rplL (Large ribosomal subunit protein bL12) in Staphylococcus aureus [P48860]

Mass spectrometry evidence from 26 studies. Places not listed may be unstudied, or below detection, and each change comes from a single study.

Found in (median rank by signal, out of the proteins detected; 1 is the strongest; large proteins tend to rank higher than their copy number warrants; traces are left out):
  cultured cells: #36 of 1300 (21 studies, middle half 20 to 140)

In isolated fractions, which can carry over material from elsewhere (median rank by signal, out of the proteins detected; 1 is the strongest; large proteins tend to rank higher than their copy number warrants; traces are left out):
  cultured cells, culture medium: #41 of 590 (3 studies, 33 to 56)
  cultured cells, cell surface: #61 of 660 (2 studies, 44 to 78)
  cultured cells, cytoplasm: #140 of 730 (1 study)

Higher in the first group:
  Staphylococcus aureus USA300 JE2 strains grown in Mueller-Hinton broth; monensin-resistant mutant 2 vs susceptible parent strain: 1.4x (n=2)
  Staphylococcus aureus USA300 JE2 strains grown in Mueller-Hinton broth; monensin-resistant mutant 4 vs susceptible parent strain: 1.5x (n=2)
  Staphylococcus aureus USA300 LAC wild-type cells grown in TSB; 500 µM 2,2-dipyridyl (6 h) vs untreated: 1.5x (n=3)
  culture supernatant (secretome) of methicillin-resistant Staphylococcus aureus MRSA-1369 grown in chemically defined medium; SS1045B (0.5 uM, 18 h) vs DMSO vehicle: 1.4x (n=3)

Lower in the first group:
  ciprofloxacin-resistant Staphylococcus aureus (strain NCTC 8325 background); A549 cell infection environment vs TSB medium: 4.3x (n=3)
  ciprofloxacin-sensitive Staphylococcus aureus (strain NCTC 8325 background); A549 cell infection environment vs TSB medium: 2.4x (n=3)
  Staphylococcus aureus NCTC 8325 cultures in stationary growth phase; 3.13 µM I16 vs DMSO, stationary phase: 1.7x (n=3)
  Staphylococcus aureus USA300 JE2 cultures in BHI broth; cefazolin (16 µg/mL) vs untreated: 2.4x (n=3)
  Staphylococcus aureus JE2 (MRSA) cultures grown on agar; growth on bovine serum vs growth on BHI: 2.5x (n=5)
  Staphylococcus aureus JE2 (MRSA) cultures grown on agar; growth in milk vs growth on BHI: 6.2x (n=5)
  Staphylococcus aureus JE2 (MRSA) cultures grown on agar; growth in milk vs growth on bovine serum: 2.1x (n=5)

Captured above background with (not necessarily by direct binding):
  activity-based probe pull-downs from Staphylococcus aureus cells; ABP2 probe (5 uM) vs DMSO: 2.2x (n=3)
  activity-based probe pull-downs from Staphylococcus aureus cells; ABP4 probe (5 uM) vs DMSO: 2.5x (n=3)

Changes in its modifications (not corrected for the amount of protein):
  S65 phosphorylation (P48860): Staphylococcus aureus NCTC 8325 cells; acidic pH 5.5 vs pH 7.4, wild type: 1.8x lower (n=4)